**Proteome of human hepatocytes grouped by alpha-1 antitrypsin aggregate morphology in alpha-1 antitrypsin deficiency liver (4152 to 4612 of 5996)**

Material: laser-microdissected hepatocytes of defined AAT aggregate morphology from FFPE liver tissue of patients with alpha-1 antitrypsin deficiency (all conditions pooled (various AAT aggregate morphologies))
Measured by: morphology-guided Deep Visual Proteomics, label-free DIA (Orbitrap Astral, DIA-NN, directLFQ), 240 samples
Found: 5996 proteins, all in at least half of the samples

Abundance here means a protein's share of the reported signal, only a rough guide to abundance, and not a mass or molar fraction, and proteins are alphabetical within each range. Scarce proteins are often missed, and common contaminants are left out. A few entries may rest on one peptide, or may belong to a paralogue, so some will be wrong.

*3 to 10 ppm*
Gene name	Accession	Protein name
ABCA1	O95477	Phospholipid-transporting ATPase ABCA1
ABHD15	Q6UXT9	Protein ABHD15
ABHD3	Q8WU67	Phospholipase ABHD3
ABHD4	Q8TB40	(Lyso)-N-acylphosphatidylethanolamine lipase
ACBD4	Q8NC06	Acyl-CoA-binding domain-containing protein 4
ACP6	Q9NPH0	Lysophosphatidic acid phosphatase type 6
ACSL6	Q9UKU0	Long-chain-fatty-acid--CoA ligase 6
ACTL6A	O96019	Actin-like protein 6A
ADCK5	Q3MIX3	Uncharacterized aarF domain-containing protein kinase 5
ADIRF	Q15847	Adipogenesis regulatory factor
AGO3	Q9H9G7	Protein argonaute-3
ALDH3A1	P30838	Aldehyde dehydrogenase, dimeric NADP-preferring
ALG10B	Q5I7T1	Dol-P-Glc:Glc(2)Man(9)GlcNAc(2)-PP-Dol alpha-1,2-glucosyltransferase
ALG13	Q9NP73	UDP-N-acetylglucosamine transferase subunit ALG13
AMDHD2	Q9Y303	N-acetylglucosamine-6-phosphate deacetylase
ANAPC1	Q9H1A4	Anaphase-promoting complex subunit 1
ANAPC2	Q9UJX6	Anaphase-promoting complex subunit 2
ANGPTL6	Q8NI99	Angiopoietin-related protein 6
ANKZF1	Q9H8Y5	tRNA endonuclease ANKZF1
APOA5	Q6Q788	Apolipoprotein A-V
APOBEC3F	Q8IUX4	DNA dC->dU-editing enzyme APOBEC-3F
ARHGAP18	Q8N392	Rho GTPase-activating protein 18
ARHGAP25	P42331	Rho GTPase-activating protein 25
ARHGEF11	O15085	Rho guanine nucleotide exchange factor 11
ARHGEF5	Q12774	Rho guanine nucleotide exchange factor 5
ARHGEF6	Q15052	Rho guanine nucleotide exchange factor 6
ARMC6	Q6NXE6	Armadillo repeat-containing protein 6
ARPIN	Q7Z6K5	Arpin
ASCC1	Q8N9N2	Activating signal cointegrator 1 complex subunit 1
ATAD3B	Q5T9A4	ATPase family AAA domain-containing protein 3B
ATP5IF1	Q9UII2	ATPase inhibitor, mitochondrial
ATP7B	P35670	Copper-transporting ATPase 2
ATP8B1	O43520	Phospholipid-transporting ATPase IC
ATXN2	Q99700	Ataxin-2
AURKAIP1	Q9NWT8	Small ribosomal subunit protein mS38
B2M	P61769	Beta-2-microglobulin
B3GLCT	Q6Y288	Beta-1,3-glucosyltransferase
BABAM1	Q9NWV8	BRISC and BRCA1-A complex member 1
BAG5	Q9UL15	BAG family molecular chaperone regulator 5
BCCIP	Q9P287	BRCA2 and CDKN1A-interacting protein
BECN1	Q14457	Beclin-1
BICD2	Q8TD16	Protein bicaudal D homolog 2
BLTP2	Q14667	Bridge-like lipid transfer protein family member 2
BMS1	Q14692	Ribosome biogenesis protein BMS1 homolog
BPI	P17213	Bactericidal permeability-increasing protein
BRAT1	Q6PJG6	Integrator complex assembly factor BRAT1
BRK1	Q8WUW1	Protein BRICK1
BROX	Q5VW32	BRO1 domain-containing protein BROX
BST2	Q10589	Bone marrow stromal antigen 2
C19orf12	Q9NSK7	Protein C19orf12
C1orf226	A1L170	Uncharacterized protein C1orf226
C4BPB	P20851	C4b-binding protein beta chain
C6orf136	Q5SQH8	Uncharacterized protein C6orf136
CA3	P07451	Carbonic anhydrase 3
CADM1	Q9BY67	Cell adhesion molecule 1
CANT1	Q8WVQ1	Soluble calcium-activated nucleotidase 1
CARD19	Q96LW7	Caspase recruitment domain-containing protein 19
CARMIL1	Q5VZK9	F-actin-uncapping protein LRRC16A
CARNMT1	Q8N4J0	Carnosine N-methyltransferase
CASKIN2	Q8WXE0	Caskin-2
CASP3	P42574	Caspase-3
CCDC134	Q9H6E4	Coiled-coil domain-containing protein 134
CCDC25	Q86WR0	Coiled-coil domain-containing protein 25
CCDC7	Q96M83	Coiled-coil domain-containing protein 7
CD2BP2	O95400	CD2 antigen cytoplasmic tail-binding protein 2
CD59	P13987	CD59 glycoprotein
CDC42EP4	Q9H3Q1	Cdc42 effector protein 4
CDH24	Q86UP0	Cadherin-24
CDH5	P33151	Cadherin-5
CDK9	P50750	Cyclin-dependent kinase 9
CDNF	Q49AH0	Cerebral dopamine neurotrophic factor
CELF1	Q92879	CUGBP Elav-like family member 1
CHMP2B	Q9UQN3	Charged multivesicular body protein 2b
CHN2	P52757	Beta-chimaerin
CHTOP	Q9Y3Y2	Chromatin target of PRMT1 protein
CIAO1	O76071	Probable cytosolic iron-sulfur protein assembly protein CIAO1
CIP2A	Q8TCG1	Protein CIP2A
CISD1	Q9NZ45	CDGSH iron-sulfur domain-containing protein 1
CIT	O14578	Citron Rho-interacting kinase
CLCN7	P51798	H(+)/Cl(-) exchange transporter 7
CLDN3	O15551	Claudin-3
CLN6	Q9NWW5	Ceroid-lipofuscinosis neuronal protein 6
CNNM3	Q8NE01	Metal transporter CNNM3
CNOT10	Q9H9A5	CCR4-NOT transcription complex subunit 10
CNOT7	Q9UIV1	CCR4-NOT transcription complex subunit 7
COA7	Q96BR5	Cytochrome c oxidase assembly factor 7
COG7	P83436	Conserved oligomeric Golgi complex subunit 7
COL5A1	P20908	Collagen alpha-1(V) chain
COLEC10	Q9Y6Z7	Collectin-10
COMMD1	Q8N668	COMM domain-containing protein 1
COMMD2	Q86X83	COMM domain-containing protein 2
COQ10A	Q96MF6	Coenzyme Q-binding protein COQ10 homolog A, mitochondrial
COX19	Q49B96	Cytochrome c oxidase assembly protein COX19
CPNE8	Q86YQ8	Copine-8
CRBN	Q96SW2	Protein cereblon
CRNKL1	Q9BZJ0	Crooked neck-like protein 1
CSNK1D	P48730	Casein kinase I isoform delta
CSNK1G3	Q9Y6M4	Casein kinase I isoform gamma-3
CTBS	Q01459	Di-N-acetylchitobiase
CTR9	Q6PD62	RNA polymerase-associated protein CTR9 homolog
CYBC1	Q9BQA9	Cytochrome b-245 chaperone 1
CYBRD1	Q53TN4	Plasma membrane ascorbate-dependent reductase CYBRD1
CYP4F22	Q6NT55	Ultra-long-chain fatty acid omega-hydroxylase
DAB2	P98082	Disabled homolog 2
DBR1	Q9UK59	Lariat debranching enzyme
DCAF5	Q96JK2	DDB1- and CUL4-associated factor 5
DCAF7	P61962	DDB1- and CUL4-associated factor 7
DCTPP1	Q9H773	dCTP pyrophosphatase 1
DDB2	Q92466	DNA damage-binding protein 2
DDX39A	O00148	ATP-dependent RNA helicase DDX39A
DDX41	Q9UJV9	Probable ATP-dependent RNA helicase DDX41
DENND11	A4D1U4	DENN domain-containing protein 11
DENND4A	Q7Z401	C-myc promoter-binding protein
DHFR	P00374	Dihydrofolate reductase
DHRS13	Q6UX07	Dehydrogenase/reductase SDR family member 13
DMAC1	Q96GE9	Distal membrane-arm assembly complex protein 1
DMXL1	Q9Y485	DmX-like protein 1
DNAJB2	P25686	DnaJ homolog subfamily B member 2
DNAJC2	Q99543	DnaJ homolog subfamily C member 2
DPH2	Q9BQC3	2-(3-amino-3-carboxypropyl)histidine synthase subunit 2
DPT	Q07507	Dermatopontin
DPY19L4	Q7Z388	Probable C-mannosyltransferase DPY19L4
ECE1	P42892	Endothelin-converting enzyme 1
EDEM2	Q9BV94	ER degradation-enhancing alpha-mannosidase-like protein 2
EIF2D	P41214	Eukaryotic translation initiation factor 2D
EIF4E2	O60573	Eukaryotic translation initiation factor 4E type 2
EIF4EBP1	Q13541	Eukaryotic translation initiation factor 4E-binding protein 1
ELANE	P08246	Neutrophil elastase
EMC3	Q9P0I2	ER membrane protein complex subunit 3
EMC8	O43402	ER membrane protein complex subunit 8
ENPP4	Q9Y6X5	Bis(5'-adenosyl)-triphosphatase ENPP4
ENSA	O43768	Alpha-endosulfine
ENTR1	Q96C92	Endosome-associated-trafficking regulator 1
ENY2	Q9NPA8	Transcription and mRNA export factor ENY2
EPB41L3	Q9Y2J2	Band 4.1-like protein 3
EPB41L4B	Q9H329	Band 4.1-like protein 4B
EPB42	P16452	Protein 4.2
EPHA7	Q15375	Ephrin type-A receptor 7
EPHB4	P54760	Ephrin type-B receptor 4
ERCC2	P18074	General transcription and DNA repair factor IIH helicase subunit XPD
ERGIC2	Q96RQ1	Endoplasmic reticulum-Golgi intermediate compartment protein 2
ERI3	O43414	ERI1 exoribonuclease 3
EXOC6B	Q9Y2D4	Exocyst complex component 6B
EXOSC8	Q96B26	Exosome complex component RRP43
F11	P03951	Coagulation factor XI
F13A1	P00488	Coagulation factor XIII A chain
FAM50A	Q14320	Protein FAM50A
FASTKD1	Q53R41	FAST kinase domain-containing protein 1, mitochondrial
FASTKD5	Q7L8L6	FAST kinase domain-containing protein 5, mitochondrial
FBXO6	Q9NRD1	F-box only protein 6
FCER1G	P30273	High affinity immunoglobulin epsilon receptor subunit gamma
FCHO2	Q0JRZ9	F-BAR domain only protein 2
FNTB	P49356	Protein farnesyltransferase subunit beta
FTO	Q9C0B1	Alpha-ketoglutarate-dependent dioxygenase FTO
GABARAP	O95166	Gamma-aminobutyric acid receptor-associated protein
GCC1	Q96CN9	GRIP and coiled-coil domain-containing protein 1
GCK	P35557	Hexokinase-4
GFER	P55789	FAD-linked sulfhydryl oxidase ALR
GGACT	Q9BVM4	Gamma-glutamylaminecyclotransferase
GLCE	O94923	D-glucuronyl C5-epimerase
GMFG	O60234	Glia maturation factor gamma
GOLGA7	Q7Z5G4	Golgin subfamily A member 7
GPD1L	Q8N335	Glycerol-3-phosphate dehydrogenase 1-like protein
GPKOW	Q92917	G-patch domain and KOW motifs-containing protein
GPR107	Q5VW38	Protein GPR107
GRB2	P62993	Growth factor receptor-bound protein 2
GSK3A	P49840	Glycogen synthase kinase-3 alpha
GTF3C1	Q12789	General transcription factor 3C polypeptide 1
GTF3C5	Q9Y5Q8	General transcription factor 3C polypeptide 5
GTPBP6	O43824	Putative GTP-binding protein 6
GUCY2F	P51841	Retinal guanylyl cyclase 2
GXYLT1	Q4G148	Glucoside xylosyltransferase 1
HAPLN4	Q86UW8	Hyaluronan and proteoglycan link protein 4
HCK	P08631	Tyrosine-protein kinase HCK
HEATR5B	Q9P2D3	HEAT repeat-containing protein 5B
HIKESHI	Q53FT3	Protein Hikeshi
HLA-B	P01889	HLA class I histocompatibility antigen, B alpha chain
HLCS	P50747	Biotin--protein ligase
HMG20A	Q9NP66	High mobility group protein 20A
HMGA1	P17096	High mobility group protein HMG-I/HMG-Y
HOOK2	Q96ED9	Protein Hook homolog 2
HSBP1	O75506	Heat shock factor-binding protein 1
IBTK	Q9P2D0	Inhibitor of Bruton tyrosine kinase
IDNK	Q5T6J7	Probable gluconokinase
IER3IP1	Q9Y5U9	Immediate early response 3-interacting protein 1
IGBP1	P78318	Immunoglobulin-binding protein 1
IKBKB	O14920	Inhibitor of nuclear factor kappa-B kinase subunit beta
IMP3	Q9NV31	U3 small nucleolar ribonucleoprotein protein IMP3
INO80	Q9ULG1	Chromatin-remodeling ATPase INO80
INPP5K	Q9BT40	Inositol polyphosphate 5-phosphatase K
INTS3	Q68E01	Integrator complex subunit 3
INTS4	Q96HW7	Integrator complex subunit 4
INTS5	Q6P9B9	Integrator complex subunit 5
IRF2BPL	Q9H1B7	Probable E3 ubiquitin-protein ligase IRF2BPL
ISCA1	Q9BUE6	Iron-sulfur cluster assembly 1 homolog, mitochondrial
ITGA2	P17301	Integrin alpha-2
ITGA3	P26006	Integrin alpha-3
JAK1	P23458	Tyrosine-protein kinase JAK1
JMJD7	P0C870	Bifunctional peptidase and (3S)-lysyl hydroxylase JMJD7
KCTD21	Q4G0X4	BTB/POZ domain-containing protein KCTD21
KDM2A	Q9Y2K7	Lysine-specific demethylase 2A
KIAA2013	Q8IYS2	Uncharacterized protein KIAA2013
KIFBP	Q96EK5	KIF-binding protein
KLC1	Q07866	Kinesin light chain 1
KPNA2	P52292	Importin subunit alpha-1
KRR1	Q13601	KRR1 small subunit processome component homolog
LCP2	Q13094	Lymphocyte cytosolic protein 2
LDLRAP1	Q5SW96	Low density lipoprotein receptor adapter protein 1
LEMD3	Q9Y2U8	Inner nuclear membrane protein Man1
LEPR	P48357	Leptin receptor
LIAS	O43766	Lipoyl synthase, mitochondrial
LILRB5	O75023	Leukocyte immunoglobulin-like receptor subfamily B member 5
LRMDA	Q9H2I8	Leucine-rich melanocyte differentiation-associated protein
LSM2	Q9Y333	U6 snRNA-associated Sm-like protein LSm2
LSM7	Q9UK45	U6 snRNA-associated Sm-like protein LSm7
LZTFL1	Q9NQ48	Leucine zipper transcription factor-like protein 1
MAD1L1	Q9Y6D9	Mitotic spindle assembly checkpoint protein MAD1
MAN1A2	O60476	Mannosyl-oligosaccharide 1,2-alpha-mannosidase IB
MANBA	O00462	Beta-mannosidase
MAP3K20	Q9NYL2	Mitogen-activated protein kinase kinase kinase 20
MAP3K7	O43318	Mitogen-activated protein kinase kinase kinase 7
MAPK8	P45983	Mitogen-activated protein kinase 8
MARCKSL1	P49006	MARCKS-related protein
MARF1	Q9Y4F3	Meiosis regulator and mRNA stability factor 1
MARK2	Q7KZI7	Serine/threonine-protein kinase MARK2
MBLAC2	Q68D91	Acyl-coenzyme A thioesterase MBLAC2
MCAM	P43121	Cell surface glycoprotein MUC18
MCM4	P33991	DNA replication licensing factor MCM4
MCMBP	Q9BTE3	Mini-chromosome maintenance complex-binding protein
MEPCE	Q7L2J0	7SK snRNA methylphosphate capping enzyme
MEST	Q5EB52	Mesoderm-specific transcript homolog protein
METTL14	Q9HCE5	N(6)-adenosine-methyltransferase non-catalytic subunit METTL14
MFSD10	Q14728	Major facilitator superfamily domain-containing protein 10
MGAT4B	Q9UQ53	Alpha-1,3-mannosyl-glycoprotein 4-beta-N-acetylglucosaminyltransferase B
MISP3	Q96FF7	Uncharacterized protein MISP3
MKRN2	Q9H000	E3 ubiquitin-protein ligase makorin-2
MMRN2	Q9H8L6	Multimerin-2
MOB4	Q9Y3A3	MOB-like protein phocein
MORN1	Q5T089	MORN repeat-containing protein 1
MRPL18	Q9H0U6	Large ribosomal subunit protein uL18m
MRPL55	Q7Z7F7	Large ribosomal subunit protein mL55
MRTO4	Q9UKD2	mRNA turnover protein 4 homolog
MST1	P26927	Hepatocyte growth factor-like protein
MTR	Q99707	Methionine synthase
MTRF1	O75570	Peptide chain release factor 1, mitochondrial
MTRR	Q9UBK8	Methionine synthase reductase
MYCBP2	O75592	E3 ubiquitin-protein ligase MYCBP2
MZB1	Q8WU39	Marginal zone B- and B1-cell-specific protein
NAA10	P41227	N-alpha-acetyltransferase 10
NAT1	P18440	Arylamine N-acetyltransferase 1
NBEAL1	Q6ZS30	Neurobeachin-like protein 1
NCAM1	P13591	Neural cell adhesion molecule 1
NCBP2	P52298	Nuclear cap-binding protein subunit 2
NCBP3	Q53F19	Nuclear cap-binding protein subunit 3
NCF4	Q15080	Neutrophil cytosol factor 4
NDUFA11	Q86Y39	NADH dehydrogenase [ubiquinone] 1 alpha subcomplex subunit 11
NDUFAF6	Q330K2	NADH dehydrogenase (ubiquinone) complex I, assembly factor 6
NDUFB7	P17568	NADH dehydrogenase [ubiquinone] 1 beta subcomplex subunit 7
NELFA	Q9H3P2	Negative elongation factor A
NELFB	Q8WX92	Negative elongation factor B
NELFCD	Q8IXH7	Negative elongation factor C/D
NEU2	Q9Y3R4	Sialidase-2
NF2	P35240	Merlin
NFIA	Q12857	Nuclear factor 1 A-type
NFIB	O00712	Nuclear factor 1 B-type
NIPBL	Q6KC79	Nipped-B-like protein
NKPD1	Q17RQ9	NTPase KAP family P-loop domain-containing protein 1
NOS3	P29474	Nitric oxide synthase 3
NQO1	P15559	NAD(P)H dehydrogenase [quinone] 1
NTMT1	Q9BV86	N-terminal Xaa-Pro-Lys N-methyltransferase 1
NUDT7	P0C024	Peroxisomal coenzyme A diphosphatase NUDT7
NUMBL	Q9Y6R0	Numb-like protein
NUP188	Q5SRE5	Nucleoporin NUP188
NUP58	Q9BVL2	Nucleoporin p58/p45
OAS1	P00973	2'-5'-oligoadenylate synthase 1
OCRL	Q01968	Inositol polyphosphate 5-phosphatase OCRL
OGFOD2	Q6N063	2-oxoglutarate and iron-dependent oxygenase domain-containing protein 2
OLFML3	Q9NRN5	Olfactomedin-like protein 3
OR10J6P	Q8NGY7	Putative olfactory receptor 10J6
OSBPL8	Q9BZF1	Oxysterol-binding protein-related protein 8
OTUD4	Q01804	OTU domain-containing protein 4
PAK1	Q13153	Serine/threonine-protein kinase PAK 1
PALS1	Q8N3R9	Protein PALS1
PAOX	Q6QHF9	Peroxisomal N(1)-acetyl-spermine/spermidine oxidase
PARP10	Q53GL7	Protein mono-ADP-ribosyltransferase PARP10
PDCL3	Q9H2J4	Phosducin-like protein 3
PDK3	Q15120	[Pyruvate dehydrogenase (acetyl-transferring)] kinase isozyme 3, mitochondrial
PELP1	Q8IZL8	Proline-, glutamic acid- and leucine-rich protein 1
PEX11A	O75192	Peroxisomal membrane protein 11A
PEX3	P56589	Peroxisomal biogenesis factor 3
PFDN5	Q99471	Prefoldin subunit 5
PGLYRP2	Q96PD5	N-acetylmuramoyl-L-alanine amidase
PGS1	Q32NB8	CDP-diacylglycerol--glycerol-3-phosphate 3-phosphatidyltransferase, mitochondrial
PHF5A	Q7RTV0	PHD finger-like domain-containing protein 5A
PICK1	Q9NRD5	PRKCA-binding protein
PIGO	Q8TEQ8	GPI ethanolamine phosphate transferase 3, catalytic subunit
PIH1D1	Q9NWS0	PIH1 domain-containing protein 1
PLEKHF1	Q96S99	Pleckstrin homology domain-containing family F member 1
PLEKHF2	Q9H8W4	Pleckstrin homology domain-containing family F member 2
PLEKHO2	Q8TD55	Pleckstrin homology domain-containing family O member 2
POC1B	Q8TC44	POC1 centriolar protein homolog B
POLDIP3	Q9BY77	Polymerase delta-interacting protein 3
POLR1A	O95602	DNA-directed RNA polymerase I subunit RPA1
POP1	Q99575	Ribonucleases P/MRP protein subunit POP1
PPIP5K2	O43314	Inositol hexakisphosphate and diphosphoinositol-pentakisphosphate kinase 2
PPP1R14B	Q96C90	Protein phosphatase 1 regulatory subunit 14B
PPP1R18	Q6NYC8	Phostensin
PPP1R9B	Q96SB3	Neurabin-2
PPP2R5E	Q16537	Serine/threonine-protein phosphatase 2A 56 kDa regulatory subunit epsilon isoform
PPP6R1	Q9UPN7	Serine/threonine-protein phosphatase 6 regulatory subunit 1
PRDM10	Q9NQV6	PR domain zinc finger protein 10
PRKACG	P22612	cAMP-dependent protein kinase catalytic subunit gamma
PRKRA	O75569	Interferon-inducible double-stranded RNA-dependent protein kinase activator A
PROX1	Q92786	Prospero homeobox protein 1
PRPF38A	Q8NAV1	Pre-mRNA-splicing factor 38A
PRXL2B	Q8TBF2	Prostamide/prostaglandin F synthase
PSTPIP2	Q9H939	Proline-serine-threonine phosphatase-interacting protein 2
PTCD1	O75127	Pentatricopeptide repeat-containing protein 1, mitochondrial
PTPN12	Q05209	Tyrosine-protein phosphatase non-receptor type 12
PTPN3	P26045	Tyrosine-protein phosphatase non-receptor type 3
PTPRE	P23469	Receptor-type tyrosine-protein phosphatase epsilon
PUDP	Q08623	Pseudouridine-5'-phosphatase
PUM3	Q15397	Pumilio homolog 3
PURB	Q96QR8	Transcriptional regulator protein Pur-beta
PXN	P49023	Paxillin
PYCR3	Q53H96	Pyrroline-5-carboxylate reductase 3
QTRT2	Q9H974	Queuine tRNA-ribosyltransferase accessory subunit 2
RABGAP1	Q9Y3P9	Rab GTPase-activating protein 1
RALGPS2	Q86X27	Ras-specific guanine nucleotide-releasing factor RalGPS2
RARRES2	Q99969	Retinoic acid receptor responder protein 2
RBBP5	Q15291	Retinoblastoma-binding protein 5
RBBP7	Q16576	Histone-binding protein RBBP7
RBFA	Q8N0V3	Putative ribosome-binding factor A, mitochondrial
RBFOX2	O43251	RNA binding protein fox-1 homolog 2
RBM34	P42696	RNA-binding protein 34
RBM6	P78332	RNA-binding protein 6
RCCD1	A6NED2	RCC1 domain-containing protein 1
RCN3	Q96D15	Reticulocalbin-3
RFT1	Q96AA3	Man(5)GlcNAc(2)-PP-dolichol translocation protein RFT1
RFTN1	Q14699	Raftlin
RIOX2	Q8IUF8	Ribosomal oxygenase 2
RNF181	Q9P0P0	E3 ubiquitin-protein ligase RNF181
RNMT	O43148	mRNA cap guanine-N(7) methyltransferase
RPA2	P15927	Replication protein A 32 kDa subunit
RPP25L	Q8N5L8	Ribonuclease P protein subunit p25-like protein
RPRD1A	Q96P16	Regulation of nuclear pre-mRNA domain-containing protein 1A
RPS21	P63220	Small ribosomal subunit protein eS21
RWDD1	Q9H446	RWD domain-containing protein 1
S100A14	Q9HCY8	Protein S100-A14
S100A16	Q96FQ6	Protein S100-A16
S100A6	P06703	Protein S100-A6
SCAMP3	O14828	Secretory carrier-associated membrane protein 3
SCAMP4	Q969E2	Secretory carrier-associated membrane protein 4
SDCBP2	Q9H190	Syntenin-2
SELENOP	P49908	Selenoprotein P
SEPTIN4	O43236	Septin-4
SERAC1	Q96JX3	Protein SERAC1
SESN2	P58004	Sestrin-2
SH2D4A	Q9H788	SH2 domain-containing protein 4A
SIGLEC1	Q9BZZ2	Sialoadhesin
SIGMAR1	Q99720	Sigma non-opioid intracellular receptor 1
SIK3	Q9Y2K2	Serine/threonine-protein kinase SIK3
SIN3A	Q96ST3	Paired amphipathic helix protein Sin3a
SLC12A9	Q9BXP2	Solute carrier family 12 member 9
SLC25A25	Q6KCM7	Mitochondrial adenyl nucleotide antiporter SLC25A25
SLC25A46	Q96AG3	Mitochondrial outer membrane protein SLC25A46
SLC2A1	P11166	Solute carrier family 2, facilitated glucose transporter member 1
SLC30A10	Q6XR72	Calcium/manganese antiporter SLC30A10
SLC4A1AP	Q9BWU0	Kanadaptin
SLC9B2	Q86UD5	Sodium/hydrogen exchanger 9B2
SLFN5	Q08AF3	Schlafen family member 5
SMAD4	Q13485	Mothers against decapentaplegic homolog 4
SMAP	O00193	Small acidic protein
SMARCB1	Q12824	SWI/SNF-related matrix-associated actin-dependent regulator of chromatin subfamily B member 1
SMARCE1	Q969G3	SWI/SNF-related matrix-associated actin-dependent regulator of chromatin subfamily E member 1
SMYD5	Q6GMV2	Protein-lysine N-trimethyltransferase SMYD5
SNF8	Q96H20	Vacuolar-sorting protein SNF8
SNRNP27	Q8WVK2	U4/U6.U5 small nuclear ribonucleoprotein 27 kDa protein
SNRPC	P09234	U1 small nuclear ribonucleoprotein C
SNRPF	P62306	Small nuclear ribonucleoprotein F
SNX30	Q5VWJ9	Sorting nexin-30
SORT1	Q99523	Sortilin
SPRYD7	Q5W111	SPRY domain-containing protein 7
SRC	P12931	Proto-oncogene tyrosine-protein kinase Src
STAM	Q92783	Signal transducing adapter molecule 1
STAMBP	O95630	STAM-binding protein
SUGP2	Q8IX01	SURP and G-patch domain-containing protein 2
SULT1A3/SULT1A4	P0DMM9	Sulfotransferase 1A3
SULT1E1	P49888	Sulfotransferase 1E1
TACC1	O75410	Transforming acidic coiled-coil-containing protein 1
TBC1D2	Q9BYX2	TBC1 domain family member 2A
TBL1XR1	Q9BZK7	F-box-like/WD repeat-containing protein TBL1XR1
TCEA3	O75764	Transcription elongation factor A protein 3
TERF2IP	Q9NYB0	Telomeric repeat-binding factor 2-interacting protein 1
TEX2	Q8IWB9	Testis-expressed protein 2
TFPI	P10646	Tissue factor pathway inhibitor
THEM4	Q5T1C6	Acyl-coenzyme A thioesterase THEM4
TIGAR	Q9NQ88	Fructose-2,6-bisphosphatase TIGAR
TIMM10B	Q9Y5J6	Mitochondrial import inner membrane translocase subunit Tim10 B
TIMM22	Q9Y584	Mitochondrial import inner membrane translocase subunit Tim22
TLN2	Q9Y4G6	Talin-2
TM9SF1	O15321	Transmembrane 9 superfamily member 1
TMBIM6	P55061	Bax inhibitor 1
TMEM11	P17152	Transmembrane protein 11, mitochondrial
TMEM143	Q96AN5	Transmembrane protein 143
TMEM230	Q96A57	Transmembrane protein 230
TNIP2	Q8NFZ5	TNFAIP3-interacting protein 2
TNPO2	O14787	Transportin-2
TOM1L2	Q6ZVM7	TOM1-like protein 2
TOMM40L	Q969M1	Mitochondrial import receptor subunit TOM40B
TOMM7	Q9P0U1	Mitochondrial import receptor subunit TOM7 homolog
TOR2A	Q5JU69	Torsin-2A
TPM2	P07951	Tropomyosin beta chain
TPRKB	Q9Y3C4	EKC/KEOPS complex subunit TPRKB
TRAF2	Q12933	TNF receptor-associated factor 2
TRAPPC1	Q9Y5R8	Trafficking protein particle complex subunit 1
TRAPPC13	A5PLN9	Trafficking protein particle complex subunit 13
TRAPPC5	Q8IUR0	Trafficking protein particle complex subunit 5
TRAPPC6B	Q86SZ2	Trafficking protein particle complex subunit 6B
TREX1	Q9NSU2	Three-prime repair exonuclease 1
TRIM33	Q9UPN9	E3 ubiquitin-protein ligase TRIM33
TRIM47	Q96LD4	E3 ubiquitin-protein ligase TRIM47
TRIO	O75962	Triple functional domain protein
TRIP4	Q15650	Activating signal cointegrator 1
TRMT2A	Q8IZ69	tRNA (uracil-5-)-methyltransferase homolog A
TSC22D1	Q15714	TSC22 domain family protein 1
TSSK2	Q96PF2	Testis-specific serine/threonine-protein kinase 2
TXNDC11	Q6PKC3	Thioredoxin domain-containing protein 11
UBAC2	Q8NBM4	Ubiquitin-associated domain-containing protein 2
UBE2E2	Q96LR5	Ubiquitin-conjugating enzyme E2 E2
UBE2G2	P60604	Ubiquitin-conjugating enzyme E2 G2
UBE2J1	Q9Y385	Ubiquitin-conjugating enzyme E2 J1
UBE2O	Q9C0C9	(E3-independent) E2 ubiquitin-conjugating enzyme
UBFD1	O14562	Ubiquitin domain-containing protein UBFD1
UBQLN2	Q9UHD9	Ubiquilin-2
UBXN8	O00124	UBX domain-containing protein 8
UFC1	Q9Y3C8	Ubiquitin-fold modifier-conjugating enzyme 1
UNC13B	O14795	Protein unc-13 homolog B
USP6NL	Q92738	USP6 N-terminal-like protein
VAMP3	Q15836	Vesicle-associated membrane protein 3
VKORC1	Q9BQB6	Vitamin K epoxide reductase complex subunit 1
VMA12	Q8N511	Vacuolar ATPase assembly protein VMA12
VMP1	Q96GC9	Vacuole membrane protein 1
VPS37A	Q8NEZ2	Vacuolar protein sorting-associated protein 37A
WASH3P/WASH2P	C4AMC7	Putative WAS protein family homolog 3
WDR3	Q9UNX4	WD repeat-containing protein 3
WDR7	Q9Y4E6	WD repeat-containing protein 7
WIPF1	O43516	WAS/WASL-interacting protein family member 1
WIPF2	Q8TF74	WAS/WASL-interacting protein family member 2
WIPI2	Q9Y4P8	WD repeat domain phosphoinositide-interacting protein 2
XIAP	P98170	E3 ubiquitin-protein ligase XIAP
XPO5	Q9HAV4	Exportin-5
XRCC1	P18887	DNA repair protein XRCC1
YTHDC1	Q96MU7	YTH domain-containing protein 1
YTHDF3	Q7Z739	YTH domain-containing family protein 3
ZBTB20	Q9HC78	Zinc finger and BTB domain-containing protein 20
ZC3H4	Q9UPT8	Zinc finger CCCH domain-containing protein 4
ZFPL1	O95159	Zinc finger protein-like 1
ZHX2	Q9Y6X8	Zinc fingers and homeoboxes protein 2
ZNRD2	O60232	Protein ZNRD2
ZSWIM4	Q9H7M6	Zinc finger SWIM domain-containing protein 4